Title: Equus caballus Coatomer subunit alpha (COPA)

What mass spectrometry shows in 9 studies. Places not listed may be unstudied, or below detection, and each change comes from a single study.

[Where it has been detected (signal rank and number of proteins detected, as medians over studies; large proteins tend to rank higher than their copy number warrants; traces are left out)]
• myofibroblasts: #120 of 3200 (1 study)
• yolk sac fluid: #170 of 660 (1 study)
• endometrium: #420 of 2000 (1 study)
• articular cartilage: #530 of 3000 (1 study)
• right atrium: #930 of 4800 (1 study)
• deep digital flexor tendon: #870 of 3900 (1 study)
• right ventricle: #960 of 4600 (1 study)
• left ventricle: #1000 of 4500 (1 study)
• common digital extensor tendon: #960 of 3800 (1 study)
• superficial digital flexor tendon: #1200 of 4600 (1 study)
• synovial fluid: #460 of 670 (1 study)
• left atrium: #1200 of 3500 (2 studies, 910 to 1400)
• dental pulp: #610 of 880 (1 study)